# Arabidopsis thaliana At1g72480 Lung seven transmembrane receptor family protein

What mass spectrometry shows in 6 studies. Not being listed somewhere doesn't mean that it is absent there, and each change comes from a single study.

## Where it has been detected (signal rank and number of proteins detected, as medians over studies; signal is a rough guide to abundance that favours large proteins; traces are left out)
- seed  rank 2200 of 7800 (1 study)
- root  rank 4000 of 7600 (3 studies, 2000 to 4100)

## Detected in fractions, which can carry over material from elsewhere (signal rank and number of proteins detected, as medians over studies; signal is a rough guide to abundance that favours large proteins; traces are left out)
- seed, monosomes  rank 1200 of 6300 (1 study)
- seed, polysomes  rank 1300 of 5300 (1 study)

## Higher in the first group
- seeds of Arabidopsis thaliana accession Cvi-0 vs seeds of Arabidopsis thaliana accession Col-0 | Cvi-0 vs Col-0, imbibed seeds, monosomal fraction | 2.7-fold (n=3)
- whole seedlings of Arabidopsis thaliana Col-0 grown 3 days in the dark | 72 h white light vs 0 h (etiolated) | 2.7-fold (n=3)
- whole seedlings of Arabidopsis thaliana Col-0 grown 3 days in the dark | 96 h white light vs 0 h (etiolated) | 3.2-fold (n=3)

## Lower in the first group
- seeds of Arabidopsis thaliana accession Col-0 | imbibed (48 h) vs after-ripened seeds, monosomal fraction | 7.6-fold (n=3)
- seeds of Arabidopsis thaliana accession Cvi-0 | imbibed (48 h) vs after-ripened seeds, monosomal fraction | 6-fold (n=3)